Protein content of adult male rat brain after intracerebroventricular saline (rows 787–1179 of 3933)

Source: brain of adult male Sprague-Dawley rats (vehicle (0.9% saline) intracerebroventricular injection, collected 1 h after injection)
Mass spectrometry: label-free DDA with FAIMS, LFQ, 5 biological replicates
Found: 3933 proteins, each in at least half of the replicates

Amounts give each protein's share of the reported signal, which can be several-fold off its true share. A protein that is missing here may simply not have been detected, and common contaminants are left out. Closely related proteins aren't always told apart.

Gene	Protein id	Description	Abundance (%)	Found in
Ctnna2	A0A0G2JYF7	Catenin alpha-2	0.018	5/5
Ptpa	F7FF51	Serine/threonine-protein phosphatase 2A activator	0.018	5/5
Kcnc1	P25122	Voltage-gated potassium channel KCNC1	0.017	5/5
Ndufc2	A6I691	NADH dehydrogenase [ubiquinone] 1 subunit C2	0.017	5/5
Psmd2	Q4FZT9	26S proteasome non-ATPase regulatory subunit 2	0.017	5/5
Pfdn6	Q6MGC4	Prefoldin subunit 6	0.017	5/5
Cadm2	Q1WIM2	Cell adhesion molecule 2	0.017	5/5
Lrrc47	F1LT49	Leucine rich repeat containing 47	0.017	5/5
Syngap1	Q9QUH6	Ras/Rap GTPase-activating protein SynGAP	0.017	5/5
Akr1b7	Q5RJP0	Aldo-keto reductase family 1 member B7	0.017	5/5
Agfg1	Q4KLH5	Arf-GAP domain and FG repeat-containing protein 1	0.017	5/5
Dnaja2	O35824	DnaJ homolog subfamily A member 2	0.017	5/5
Chchd6	D4A7N1	MICOS complex subunit Mic25	0.017	5/5
Dpp3	O55096	Dipeptidyl peptidase 3	0.017	5/5
Coro1b	O89046	Coronin-1B	0.017	5/5
Slc2a3	Q07647	Solute carrier family 2, facilitated glucose transporter member 3	0.017	5/5
Etfdh	Q6UPE1	Electron transfer flavoprotein-ubiquinone oxidoreductase, mitochondrial	0.017	5/5
Cct8	D4ACB8	T-complex protein 1 subunit theta	0.017	5/5
Sfxn5	Q8CFD0	Sideroflexin-5	0.017	5/5
Slc12a2	E9PTX9	Solute carrier family 12 member 2	0.017	5/5
Lrp1	G3V928	Prolow-density lipoprotein receptor-related protein 1	0.017	5/5
Ogt	P56558	UDP-N-acetylglucosamine--peptide N-acetylglucosaminyltransferase 110 kDa subunit	0.017	5/5
Sh3glb2	Q5PPJ9	Endophilin-B2	0.017	5/5
Rpl10a	P62907	Large ribosomal subunit protein uL1	0.017	5/5
Nap1l1	Q9Z2G8	Nucleosome assembly protein 1-like 1	0.017	5/5
Hba-a3	Q63910	Hemoglobin alpha, adult chain 3	0.017	5/5
Pde2a	Q01062	cGMP-dependent 3',5'-cyclic phosphodiesterase	0.017	5/5
Uqcr10	B2RYX1	Complex III subunit 9	0.017	5/5
Gpd1l	D3ZAP9	Glycerol-3-phosphate dehydrogenase	0.017	5/5
Glrx5	D4ADD7	Glutaredoxin-related protein 5, mitochondrial	0.017	5/5
Kcna2	P63142	Potassium voltage-gated channel subfamily A member 2	0.017	5/5
Idh1	P41562	Isocitrate dehydrogenase [NADP] cytoplasmic	0.017	5/5
Gabarapl2	P60522	Gamma-aminobutyric acid receptor-associated protein-like 2	0.017	5/5
Rpl13	P41123	Large ribosomal subunit protein eL13	0.017	5/5
Dnajc6	A0A8I6A6P4	DnaJ heat shock protein family (Hsp40) member C6	0.017	5/5
Tsr2	A0A8I5ZLR7	Pre-rRNA-processing protein TSR2 homolog	0.017	5/5
Ndufs2	Q641Y2	NADH dehydrogenase [ubiquinone] iron-sulfur protein 2, mitochondrial	0.017	5/5
Elob	P62870	Elongin-B	0.016	5/5
Naca	M0R9L0	Nascent polypeptide associated complex subunit alpha	0.016	5/5
Rpl31	P62902	Large ribosomal subunit protein eL31	0.016	4/5
Rpl8	P62919	Large ribosomal subunit protein uL2	0.016	5/5
Yars1	Q4KM49	Tyrosine--tRNA ligase, cytoplasmic	0.016	5/5
Pfdn2	B0BN18	Prefoldin subunit 2	0.016	5/5
Adam23	A0A8I6AMQ9	ADAM metallopeptidase domain 23	0.016	5/5
Arpp19	Q712U5	cAMP-regulated phosphoprotein 19	0.016	5/5
Rad23b	Q4KMA2	UV excision repair protein RAD23 homolog B	0.016	5/5
Timm8a	Q9WVA1	Mitochondrial import inner membrane translocase subunit Tim8 A	0.016	5/5
Aimp2	Q32PX2	Aminoacyl tRNA synthase complex-interacting multifunctional protein 2	0.016	5/5
Wdr13	G3V6Q3	WD repeat domain 13	0.016	5/5
Dnpep	A0A8I6ABE2	Aspartyl aminopeptidase	0.016	5/5
Zer1	F1LQI6	Protein zer-1 homolog	0.016	5/5
Grb2	P62994	Growth factor receptor-bound protein 2	0.016	5/5
Rab3c	P62824	Ras-related protein Rab-3C	0.016	5/5
Me1	P13697	NADP-dependent malic enzyme	0.016	5/5
Myef2	A0A0G2K402	Myelin expression factor 2	0.016	5/5
Lgi1	Q8K4Y5	Leucine-rich glioma-inactivated protein 1	0.016	5/5
Ndufa13	D3ZE15	NADH dehydrogenase [ubiquinone] 1 alpha subcomplex subunit 13	0.016	5/5
Cdc37	Q63692	Hsp90 co-chaperone Cdc37	0.016	5/5
Sh3bgrl3	B2RZ27	SH3 domain-binding glutamic acid-rich-like protein 3	0.016	5/5
Cbr1	P47727	Carbonyl reductase [NADPH] 1	0.016	5/5
Trappc6b	D3ZES2	Trafficking protein particle complex subunit 6B	0.016	5/5
Snd1	Q66X93	Staphylococcal nuclease domain-containing protein 1	0.016	5/5
Pak3	Q62829	Serine/threonine-protein kinase PAK 3	0.016	5/5
Ptprd	A0A8I6A789	protein-tyrosine-phosphatase	0.016	5/5
Rpl7	P05426	Large ribosomal subunit protein uL30	0.016	5/5
Trap1	Q5XHZ0	Heat shock protein 75 kDa, mitochondrial	0.016	5/5
Myo18a	A0A8I6ATN3	Myosin XVIIIa	0.016	5/5
Rabgap1	D3ZX42	RAB GTPase activating protein 1	0.016	5/5
Phgdh	O08651	D-3-phosphoglycerate dehydrogenase	0.016	5/5
Asah1	Q6P7S1	Acid ceramidase	0.016	5/5
Eloc	P83941	Elongin-C	0.016	5/5
Gnaq	P82471	Guanine nucleotide-binding protein G(q) subunit alpha	0.016	5/5
Hint2	D4AB01	Histidine triad nucleotide binding protein 2	0.016	5/5
Tnc	A0A8I6AG89	Tenascin	0.016	5/5
Polr2b	G3V8Y5	DNA-directed RNA polymerase	0.016	5/5
Cox7b	P80431	Cytochrome c oxidase subunit 7B, mitochondrial	0.016	4/5
Psmb5	P28075	Proteasome subunit beta type-5	0.015	5/5
App	P08592	Amyloid-beta precursor protein	0.015	5/5
Diras2	A0A8I5ZKR8	DIRAS family GTPase 2	0.015	5/5
Pdia6	Q63081	Protein disulfide-isomerase A6	0.015	5/5
Mcts1	Q4G009	Malignant T-cell-amplified sequence 1	0.015	5/5
Rab3gap2	Q5U1Z0	Rab3 GTPase-activating protein non-catalytic subunit	0.015	5/5
Ahnak	A0A0G2JUA5	AHNAK nucleoprotein	0.015	5/5
Psmc1	P62193	26S proteasome regulatory subunit 4	0.015	5/5
Rab11b/Rab11a	O35509	Ras-related protein Rab-11B	0.015	5/5
Rgs7bp	Q5FVH8	Regulator of G-protein signaling 7-binding protein	0.015	5/5
Pip4k2b	O88377	Phosphatidylinositol 5-phosphate 4-kinase type-2 beta	0.015	5/5
Rps28	P62859	Small ribosomal subunit protein eS28	0.015	5/5
Rps19	P17074	Small ribosomal subunit protein eS19	0.015	5/5
Rpl18	P12001	Large ribosomal subunit protein eL18	0.015	5/5
Psmd11	F1LMZ8	26S proteasome non-ATPase regulatory subunit 11	0.015	5/5
Thop1	P24155	Thimet oligopeptidase	0.015	5/5
Ivd	P12007	Isovaleryl-CoA dehydrogenase, mitochondrial	0.015	5/5
Nutf2	P61972	Nuclear transport factor 2	0.015	5/5
Tpd52l2	Q6PCT3	Tumor protein D54	0.015	5/5
Snx3	Q5U211	Sorting nexin-3	0.015	5/5
Stk39	O88506	STE20/SPS1-related proline-alanine-rich protein kinase	0.015	5/5
Sncg	Q63544	Gamma-synuclein	0.015	5/5
Isoc1	Q6I7R3	Isochorismatase domain-containing protein 1	0.015	5/5
Camk4	P13234	Calcium/calmodulin-dependent protein kinase type IV	0.015	5/5
Ppm1f	Q9WVR7	Protein phosphatase 1F	0.015	5/5
Nherf1	Q9JJ19	Na(+)/H(+) exchange regulatory cofactor NHE-RF1	0.015	5/5
Grm1	P23385	Metabotropic glutamate receptor 1	0.015	5/5
Cd9	P40241	CD9 antigen	0.015	5/5
Igg-2a	P20760	Ig gamma-2A chain C region	0.015	5/5
Capza1	B2GUZ5	F-actin-capping protein subunit alpha-1	0.015	5/5
Iah1	Q711G3	Isoamyl acetate-hydrolyzing esterase 1 homolog	0.015	5/5
Eci1	P23965	Enoyl-CoA delta isomerase 1, mitochondrial	0.015	5/5
Dctn4	Q9QUR2	Dynactin subunit 4	0.015	5/5
Prpsap2	O08618	Phosphoribosyl pyrophosphate synthase-associated protein 2	0.015	5/5
Rpl4	P50878	Large ribosomal subunit protein uL4	0.015	5/5
Khsrp	Q99PF5	Far upstream element-binding protein 2	0.015	5/5
Cops5	F7EUU4	COP9 signalosome complex subunit 5	0.015	5/5
Hgs	Q9JJ50	Hepatocyte growth factor-regulated tyrosine kinase substrate	0.015	5/5
Gria4	P19493	Glutamate receptor 4	0.015	5/5
Glod4	Q5I0D1	Glyoxalase domain-containing protein 4	0.015	5/5
Ryr2	B0LPN4	Ryanodine receptor 2	0.015	5/5
Akap12	Q5QD51	A-kinase anchor protein 12	0.015	5/5
Homer1	Q9Z214	Homer protein homolog 1	0.015	5/5
Ca1	B0BNN3	Carbonic anhydrase 1	0.014	5/5
Psma6	P60901	Proteasome subunit alpha type-6	0.014	5/5
Mcu	M0RDI5	Calcium uniporter protein	0.014	5/5
Ensa	P60841	Alpha-endosulfine	0.014	5/5
Adss	D4AEP0	Adenylosuccinate synthetase isozyme 2	0.014	5/5
Rabl6	D3ZKQ4	RAB, member RAS oncogene family-like 6	0.014	5/5
Pepd	Q5I0D7	Xaa-Pro dipeptidase	0.014	5/5
Gsk3b	P18266	Glycogen synthase kinase-3 beta	0.014	5/5
Irgq	A0A8I5ZUT2	Immunity-related GTPase Q	0.014	5/5
Dynlrb1	P62628	Dynein light chain roadblock-type 1	0.014	5/5
Oplah	P97608	5-oxoprolinase	0.014	5/5
Wdr7	Q9ERH3	WD repeat-containing protein 7	0.014	5/5
Kcnj10	P49655	ATP-sensitive inward rectifier potassium channel 10	0.014	5/5
Ykt6	Q5EGY4	Synaptobrevin homolog YKT6	0.014	5/5
Pak2	Q64303	Serine/threonine-protein kinase PAK 2	0.014	5/5
Cdc42bpb	Q7TT49	Serine/threonine-protein kinase MRCK beta	0.014	5/5
Pacs1	O88588	Phosphofurin acidic cluster sorting protein 1	0.014	5/5
Ttc1	Q66H09	Tetratricopeptide repeat protein 1	0.014	5/5
Tmed10	Q63584	Transmembrane emp24 domain-containing protein 10	0.014	5/5
Phactr1	P62024	Phosphatase and actin regulator 1	0.014	5/5
Dync1i2	Q62871	Cytoplasmic dynein 1 intermediate chain 2	0.014	5/5
Gpr37l1	Q9QYC5	G-protein coupled receptor 37-like 1	0.014	5/5
Arl3	P37996	ADP-ribosylation factor-like protein 3	0.014	5/5
Shank3	Q9JLU4	SH3 and multiple ankyrin repeat domains protein 3	0.014	5/5
Rab5b	A1L1J8	small monomeric GTPase	0.014	5/5
Clip2	O55156	CAP-Gly domain-containing linker protein 2	0.014	5/5
Negr1	Q9Z0J8	Neuronal growth regulator 1	0.014	5/5
Rpl35a	P04646	Large ribosomal subunit protein eL33	0.014	5/5
Echs1	P14604	Enoyl-CoA hydratase, mitochondrial	0.014	5/5
St13	P50503	Hsc70-interacting protein	0.014	5/5
Ndufa5	Q63362	NADH dehydrogenase [ubiquinone] 1 alpha subcomplex subunit 5	0.014	5/5
Acad9	B1WC61	Complex I assembly factor ACAD9, mitochondrial	0.014	5/5
C19h1orf198	D3ZY47	Similar to human chromosome 1 open reading frame 198	0.014	5/5
Olfm1	Q62609	Noelin	0.014	5/5
Dbnl	Q9JHL4	Drebrin-like protein	0.014	5/5
Flna	A6KRS3	Filamin A	0.014	5/5
Add3	Q62847	Gamma-adducin	0.014	5/5
Psmd1	O88761	26S proteasome non-ATPase regulatory subunit 1	0.014	5/5
Nceh1	B2GV54	Neutral cholesterol ester hydrolase 1	0.014	5/5
Dbt	B2GV15	Dihydrolipoamide acetyltransferase component of pyruvate dehydrogenase complex	0.014	5/5
Lgals1	P11762	Galectin-1	0.014	5/5
Cenpv	D4A9A3	Centromere protein V	0.014	5/5
Vat1l	M0R3N4	Vesicle amine transport 1-like	0.014	5/5
Hnrnpll	D4A3E1	Heterogeneous nuclear ribonucleoprotein L-like	0.014	5/5
Arl8b	Q66HA6	ADP-ribosylation factor-like protein 8B	0.014	5/5
Nectin1	F1LNP8	Nectin-1	0.014	5/5
Erh	A0A0G2KAN5	Enhancer of rudimentary homolog	0.014	5/5
Paics	P51583	Bifunctional phosphoribosylaminoimidazole carboxylase/phosphoribosylaminoimidazole succinocarboxamide synthetase	0.014	5/5
Map2k4	Q4KSH6	Dual specificity mitogen-activated protein kinase kinase 4	0.014	5/5
Ddx1	Q641Y8	ATP-dependent RNA helicase DDX1	0.014	5/5
Pa2g4	Q6AYD3	Proliferation-associated protein 2G4	0.014	5/5
Prkar2a	P12368	cAMP-dependent protein kinase type II-alpha regulatory subunit	0.014	5/5
Dpp6	F1LMR7	A-type potassium channel modulatory protein DPP6	0.014	5/5
Rab1b	P10536	Ras-related protein Rab-1B	0.013	5/5
Btbd8	D4A0X3	BTB/POZ domain-containing protein 8	0.013	5/5
Aldh7a1	Q64057	Alpha-aminoadipic semialdehyde dehydrogenase	0.013	5/5
Slc38a3	Q9JHZ9	Sodium-coupled neutral amino acid transporter 3	0.013	5/5
Tsc22d1	P62501	TSC22 domain family protein 1	0.013	4/5
Tiprl	A2VCX1	TIP41-like protein	0.013	5/5
Gprin1	A0A8I6AJM0	G protein-regulated inducer of neurite outgrowth 1	0.013	5/5
Map6d1	D3ZT16		0.013	5/5
Rps27	Q71TY3	Small ribosomal subunit protein eS27	0.013	5/5
Chordc1	D4A4T9	Cysteine and histidine-rich domain-containing protein 1	0.013	5/5
Lingo1	A0A8I5ZPI2	Leucine rich repeat and Ig domain containing 1	0.013	5/5
Nsfl1c	O35987	NSFL1 cofactor p47	0.013	5/5
Slc6a17	P31662	Sodium-dependent neutral amino acid transporter SLC6A17	0.013	5/5
Pabpc1	Q9EPH8	Polyadenylate-binding protein 1	0.013	5/5
Aldh3a2	P30839	Aldehyde dehydrogenase family 3 member A2	0.013	5/5
Hdlbp	Q9Z1A6	Vigilin	0.013	5/5
Dync1li1	Q9QXU8	Cytoplasmic dynein 1 light intermediate chain 1	0.013	5/5
Puf60	Q9WV25	Poly(U)-binding-splicing factor PUF60	0.013	5/5
Aco1	Q63270	Cytoplasmic aconitate hydratase	0.013	5/5
Fahd2a	B2RYW9	Oxaloacetate tautomerase Fahd2a, mitochondrial	0.013	5/5
Wdr37	A0A8I6AE33	WD repeat-containing protein 37	0.013	5/5
Dync1li2	Q62698	Cytoplasmic dynein 1 light intermediate chain 2	0.013	5/5
Wdr47	G3V9M3	WD repeat domain 47	0.013	5/5
Cops4	Q68FS2	COP9 signalosome complex subunit 4	0.013	5/5
Rpl28	F7EPV5	Large ribosomal subunit protein eL28	0.013	5/5
Pnp	P85973	Purine nucleoside phosphorylase	0.013	5/5
Mt-nd5	P11661	NADH-ubiquinone oxidoreductase chain 5	0.013	5/5
Cplx1	P63041	Complexin-1	0.013	5/5
Tardbp	A0A8I6GLU8	TAR DNA-binding protein 43	0.013	5/5
A0A8J8YA57	A0A8J8YA57		0.013	3/5
6430548M08Rikl	D4A3C2	RIKEN cDNA 6430548M08 gene like	0.013	5/5
Cisd3	A0A8I6AGH3	CDGSH iron sulfur domain 3	0.013	5/5
Sec31a	Q9Z2Q1	Protein transport protein Sec31A	0.013	5/5
Plcb1	P10687	1-phosphatidylinositol 4,5-bisphosphate phosphodiesterase beta-1	0.013	5/5
Apoa1	P04639	Apolipoprotein A-I	0.013	5/5
Ubqln2	D4AA63	Ubiquilin 2	0.013	5/5
Ddah2	Q6MG60	Putative hydrolase DDAH2	0.013	5/5
Rbbp4	A6ISI2	RB binding protein 4, chromatin remodeling factor	0.013	5/5
Mcee	A0A8I6A417	Methylmalonyl CoA epimerase	0.013	5/5
Kpna6	A0A8I5ZNJ2	Importin subunit alpha	0.013	5/5
Pdk2	Q64536	[Pyruvate dehydrogenase (acetyl-transferring)] kinase isozyme 2, mitochondrial	0.013	5/5
Ptges3	P83868	Prostaglandin E synthase 3	0.013	5/5
Nrxn1	Q63372	Neurexin-1	0.013	5/5
Hyou1	Q63617	Hypoxia up-regulated protein 1	0.013	5/5
Eps15	A0A8I6ALY1	Epidermal growth factor receptor pathway substrate 15	0.013	5/5
Macf1	A0A0G2K9T4	Microtubule-actin crosslinking factor 1	0.013	5/5
Fam169a	A0A8I6G2A6	Family with sequence similarity 169, member A	0.013	5/5
U2af2	F2Z3T9	Splicing factor U2AF subunit	0.013	5/5
Iqsec1	A0A0G2JUG7	IQ motif and SEC7 domain-containing protein 1	0.013	5/5
Get3	G3V9T7	ATPase Get3	0.013	5/5
Rpl35	P17078	Large ribosomal subunit protein uL29	0.013	5/5
Psma7	P48004	Proteasome subunit alpha type-7	0.013	5/5
Flot2	Q9Z2S9	Flotillin-2	0.013	5/5
Hmox2	P23711	Heme oxygenase 2	0.013	5/5
Uchl3	Q91Y78	Ubiquitin carboxyl-terminal hydrolase isozyme L3	0.013	4/5
Etfa	P13803	Electron transfer flavoprotein subunit alpha, mitochondrial	0.013	5/5
Cend1	Q5FVI4	Cell cycle exit and neuronal differentiation protein 1	0.013	5/5
Cntnap2	A0A8I6GH02	Contactin associated protein 2	0.013	5/5
Src	Q9WUD9	Proto-oncogene tyrosine-protein kinase Src	0.013	5/5
Eif4h	Q5XI72	Eukaryotic translation initiation factor 4H	0.013	5/5
Bcat1	P54690	Branched-chain-amino-acid aminotransferase, cytosolic	0.013	5/5
Gdap1	D4A5X7	Ganglioside-induced differentiation-associated protein 1	0.013	5/5
Tceal5	M0RDJ7	Transcription elongation factor A like 5	0.013	5/5
Dclk1	A0A8I5ZWQ8	Serine/threonine-protein kinase DCLK1	0.013	5/5
Ppm1e	Q80Z30	Protein phosphatase 1E	0.013	5/5
Adgrl1	O88917	Adhesion G protein-coupled receptor L1	0.013	5/5
Erp29	P52555	Endoplasmic reticulum resident protein 29	0.013	5/5
Chgb	O35314	Secretogranin-1	0.013	5/5
Nt5dc3	D3ZAI6	5'-nucleotidase domain containing 3	0.013	5/5
Iars1	F1LS86	Isoleucine--tRNA ligase, cytoplasmic	0.012	5/5
Copb2	O35142	Coatomer subunit beta'	0.012	5/5
Ptgr3	D4A264	15-oxoprostaglandin 13-reductase	0.012	5/5
Rps14	P13471	Small ribosomal subunit protein uS11	0.012	5/5
Adh5	P12711	Alcohol dehydrogenase class-3	0.012	5/5
Igh-1a	P20761	Ig gamma-2B chain C region	0.012	5/5
Hacd3	D4ABI7	Very-long-chain (3R)-3-hydroxyacyl-CoA dehydratase	0.012	5/5
Kif5b	Q2PQA9	Kinesin-1 heavy chain	0.012	5/5
Fkbp4	Q9QVC8	Peptidyl-prolyl cis-trans isomerase FKBP4	0.012	5/5
Rdh14	D3ZUY0	Retinol dehydrogenase 14	0.012	5/5
Ap1b1	P52303	AP-1 complex subunit beta-1	0.012	5/5
Me3	A0A8I6AK15	Malic enzyme	0.012	5/5
Qars1	Q66H61	Glutamine--tRNA ligase	0.012	5/5
Psmd3	A6HIT6	26S proteasome non-ATPase regulatory subunit 3	0.012	5/5
Pdcd5	D4ADF5	Programmed cell death protein 5	0.012	5/5
Gstp1	P04906	Glutathione S-transferase P	0.012	5/5
Rtraf	A0A8I6GBA2	RNA transcription, translation and transport factor protein	0.012	5/5
Plcxd3	D4A1H2	Phosphatidylinositol-specific phospholipase C, X domain containing 3	0.012	5/5
Rab5c	B0BNK1	small monomeric GTPase	0.012	5/5
Tollip	A2RUW1	Toll-interacting protein	0.012	5/5
Septin4	A0A096MJN4	Septin-4	0.012	5/5
Pnn	D3ZAY8	Pinin	0.012	5/5
Itpka	P17105	Inositol-trisphosphate 3-kinase A	0.012	5/5
Tpd52	A0A0G2K865	Tumor protein D52	0.012	5/5
Ndufv3	A0A8I6AEG4	NADH:ubiquinone oxidoreductase subunit V3	0.012	5/5
Srsf7	D4A720	Serine/arginine-rich splicing factor 7	0.012	5/5
Necap1	P69682	Adaptin ear-binding coat-associated protein 1	0.012	5/5
Ralb	P36860	Ras-related protein Ral-B	0.012	5/5
Ndufs8	F7FGW7	NADH dehydrogenase [ubiquinone] iron-sulfur protein 8, mitochondrial	0.012	5/5
Bcl2l13	D3ZT71	Bcl2-like 13	0.012	5/5
Pals2	B5DFE0	Protein associated with LIN7 2, MAGUK p55 family member	0.012	5/5
Fgg	P02680	Fibrinogen gamma chain	0.012	5/5
Cul3	B5DF89	Cullin-3	0.012	5/5
Fbxo2	A0A8I6AAF5	F-box protein 2	0.012	5/5
Dmtn	A0A8I6AT61	Dematin actin binding protein	0.012	5/5
Mpc2	P38718	Mitochondrial pyruvate carrier 2	0.012	5/5
Alyref	M0RBB1	Aly/REF export factor	0.012	5/5
Prkce	P09216	Protein kinase C epsilon type	0.012	5/5
Arpc5	Q4KLF8	Actin-related protein 2/3 complex subunit 5	0.012	5/5
Tmx4	G3V912	Thioredoxin-related transmembrane protein 4	0.012	5/5
Atp6v1f	P50408	V-type proton ATPase subunit F	0.012	5/5
Cyb5r3	P20070	NADH-cytochrome b5 reductase 3	0.012	5/5
Erp44	A6KJF6	Endoplasmic reticulum resident protein 44	0.012	5/5
Gria2	P19491	Glutamate receptor 2	0.012	5/5
Sars1	Q6P799	Serine--tRNA ligase, cytoplasmic	0.012	5/5
Mtmr2	A0A8I6ABE9	Myotubularin-related protein 2	0.012	5/5
Ilf3	Q9JIL3	Interleukin enhancer-binding factor 3	0.012	5/5
Hnrnpdl	Q3SWU3	Heterogeneous nuclear ribonucleoprotein D-like	0.012	5/5
Cnpy2	A0JN30	Canopy FGF signaling regulator 2	0.012	5/5
Ech1	Q62651	Delta(3,5)-Delta(2,4)-dienoyl-CoA isomerase, mitochondrial	0.012	5/5
Rbmx	Q4V898	RNA-binding motif protein, X chromosome	0.012	5/5
Rps9	P29314	Small ribosomal subunit protein uS4	0.012	5/5
Cd59	P27274	CD59 glycoprotein	0.012	5/5
Acadl	P15650	Long-chain specific acyl-CoA dehydrogenase, mitochondrial	0.012	5/5
Rpl11	P62914	Large ribosomal subunit protein uL5	0.012	5/5
Nrxn3	A0A8I6GKC4	Neurexin 3	0.012	5/5
Svip	P0C0A9	Small VCP/p97-interacting protein	0.012	5/5
Ddhd2	A0A8I6AUM0	DDHD domain containing 2	0.012	5/5
Timm9	Q9WV97	Mitochondrial import inner membrane translocase subunit Tim9	0.012	5/5
Psmd13	B0BN93	26S proteasome non-ATPase regulatory subunit 13	0.012	5/5
Scamp1	P56603	Secretory carrier-associated membrane protein 1	0.012	5/5
Arhgef12	D3ZYR0	Rho guanine nucleotide exchange factor 12	0.012	5/5
Nptxr	O35764	Neuronal pentraxin receptor	0.012	5/5
Lynx1	D4A6F2	Ly-6/neurotoxin-like protein 1	0.012	5/5
Myo5a	Q9QYF3	Unconventional myosin-Va	0.012	5/5
Ppp2r5e	A0A8I5ZMG6	Serine/threonine-protein phosphatase 2A 56 kDa regulatory subunit	0.012	5/5
Sv2b	Q63564	Synaptic vesicle glycoprotein 2B	0.012	5/5
Timm44	O35094	Mitochondrial import inner membrane translocase subunit TIM44	0.012	5/5
Apba1	O35430	Amyloid-beta A4 precursor protein-binding family A member 1	0.012	5/5
Fhl1	Q9WUH4	Four and a half LIM domains protein 1	0.012	5/5
Rnpep	O09175	Aminopeptidase B	0.012	5/5
Slc2a1	P11167	Solute carrier family 2, facilitated glucose transporter member 1	0.012	5/5
Tomm22	Q75Q41	Mitochondrial import receptor subunit TOM22 homolog	0.012	5/5
Ndufs5	B5DEL8	NADH dehydrogenase [ubiquinone] iron-sulfur protein 5	0.012	5/5
Srsf1	D4A9L2	Serine/arginine-rich splicing factor 1	0.012	5/5
Eif3g	Q5RK09	Eukaryotic translation initiation factor 3 subunit G	0.012	5/5
Ppm1h	Q5M821	Protein phosphatase 1H	0.012	5/5
Madd	A0A8I5Y5V9	MAP kinase-activating death domain protein	0.012	5/5
Ahsg	P24090	Alpha-2-HS-glycoprotein	0.012	5/5
Inpp1	A6INV6	Inositol polyphosphate 1-phosphatase	0.012	5/5
Cops3	Q68FW9	COP9 signalosome complex subunit 3	0.012	5/5
Ube2m	A0A8I5ZYZ8	Charged multivesicular body protein 2A	0.012	5/5
Slc9a1	P26431	Sodium/hydrogen exchanger 1	0.012	5/5
Crk	Q63768	Adapter molecule crk	0.012	5/5
Cdh13	F1M7X3	Cadherin-13	0.011	5/5
Prep	O70196	Prolyl endopeptidase	0.011	5/5
Magoh	Q27W02	Protein mago nashi homolog	0.011	5/5
Slc17a6	Q9JI12	Vesicular glutamate transporter 2	0.011	5/5
Rpl27a	P18445	Large ribosomal subunit protein uL15	0.011	5/5
Prkca	P05696	Protein kinase C alpha type	0.011	5/5
A0A8I6AJH7	A0A8I6AJH7		0.011	5/5
Rps18	P62271	Small ribosomal subunit protein uS13	0.011	5/5
Fam162a	Q4QQV3	Protein FAM162A	0.011	5/5
Phyhip	Q568Z9	Phytanoyl-CoA hydroxylase-interacting protein	0.011	5/5
Rpl32	P62912	Large ribosomal subunit protein eL32	0.011	5/5
Timm13	P62076	Mitochondrial import inner membrane translocase subunit Tim13	0.011	5/5
Mapk10	P49187	Mitogen-activated protein kinase 10	0.011	5/5
Etfb	Q68FU3	Electron transfer flavoprotein subunit beta	0.011	5/5
Gnb5	P62882	Guanine nucleotide-binding protein subunit beta-5	0.011	5/5
Ddx3x	A0A0G2K719	RNA helicase	0.011	5/5
Actr3b	A0A8I6A7C9	Actin related protein 3B	0.011	5/5
Mapk3	P21708	Mitogen-activated protein kinase 3	0.011	5/5
Serpina3n	P09006	Serine protease inhibitor A3N	0.011	5/5
Acsf2	Q499N5	Medium-chain acyl-CoA ligase ACSF2, mitochondrial	0.011	5/5
Strn	P70483	Striatin	0.011	5/5
Eea1	A0A0G2K051	Early endosome antigen 1	0.011	5/5
Rab11fip5	A0A0G2K1W1	Rab11 family-interacting protein 5	0.011	5/5
Rps10	P63326	Small ribosomal subunit protein eS10	0.011	5/5
Sgip1	P0DJJ3	SH3-containing GRB2-like protein 3-interacting protein 1	0.011	5/5
Reep1	D4A193	Receptor expression-enhancing protein	0.011	5/5
Ndrg3	Q6AYR2	Protein NDRG3	0.011	5/5
Syt7	Q62747	Synaptotagmin-7	0.011	5/5
Dnm3	Q08877	Dynamin-3	0.011	5/5
Rgs7	P49803	Regulator of G-protein signaling 7	0.011	5/5
Pkia	P63249	cAMP-dependent protein kinase inhibitor alpha	0.011	5/5
Gpr158	D4A6L0	Metabotropic glycine receptor	0.011	5/5
Pex19	Q9QYU1	Peroxisomal biogenesis factor 19	0.011	5/5
Adap1	O88768	ArfGAP with dual PH domains 1	0.011	5/5
Itih3	Q63416	Inter-alpha-trypsin inhibitor heavy chain H3	0.011	5/5
Grm2	P31421	Metabotropic glutamate receptor 2	0.011	5/5
Eif5	Q07205	Eukaryotic translation initiation factor 5	0.011	5/5
Rpl9	P17077	Large ribosomal subunit protein uL6	0.011	5/5
Emb	O88775	Embigin	0.011	5/5
Cacybp	Q6AYK6	Calcyclin-binding protein	0.011	5/5
Calu	G3V6S3	Calumenin	0.011	5/5
Rpl22	P47198	Large ribosomal subunit protein eL22	0.011	5/5
Ube2o	A0A8I6A0W6	(E3-independent) E2 ubiquitin-conjugating enzyme	0.011	5/5
Rbm14	M0R9Q1	RNA-binding protein 14	0.011	5/5
Rps12	P63324	Small ribosomal subunit protein eS12	0.011	5/5
Dlg3	Q62936	Disks large homolog 3	0.011	5/5
Gucy1b1	P20595	Guanylate cyclase soluble subunit beta-1	0.011	5/5
Lmnb1	P70615	Lamin-B1	0.011	5/5
Eps8l2	F7DLY1	Epidermal growth factor receptor kinase substrate 8-like protein 2	0.011	5/5
Ddb1	Q9ESW0	DNA damage-binding protein 1	0.011	5/5
Cab39	A0A0G2JZH0	Calcium binding protein 39	0.011	5/5
Pls3	Q63598	Plastin-3	0.011	5/5
Gars1	Q5I0G4	Glycine--tRNA ligase	0.011	5/5
Kif21a	D3ZCG2	Kinesin-like protein	0.011	5/5
Xpnpep1	O54975	Xaa-Pro aminopeptidase 1	0.011	5/5
Pccb	P07633	Propionyl-CoA carboxylase beta chain, mitochondrial	0.011	5/5
Dync1i1	Q63100	Cytoplasmic dynein 1 intermediate chain 1	0.011	5/5
Pgm3	B2RYN0	Phosphoacetylglucosamine mutase	0.011	5/5
Hnrnpm	F1LV13	Heterogeneous nuclear ribonucleoprotein M	0.011	5/5
Arf5	P84083	ADP-ribosylation factor 5	0.011	5/5
Map2k2	P36506	Dual specificity mitogen-activated protein kinase kinase 2	0.011	5/5
Bdh1	P29147	D-beta-hydroxybutyrate dehydrogenase, mitochondrial	0.011	5/5
Mapre1	Q66HR2	Microtubule-associated protein RP/EB family member 1	0.011	5/5
Nme1	Q05982	Nucleoside diphosphate kinase A	0.011	5/5
Farsb	Q68FT7	Phenylalanine--tRNA ligase beta subunit	0.011	5/5
Thrap3	Q5M7V8	Thyroid hormone receptor-associated protein 3	0.011	5/5
Acyp2	P35745	Acylphosphatase-2	0.011	4/5
Agl	D4AEH9	Glycogen debranching enzyme	0.011	5/5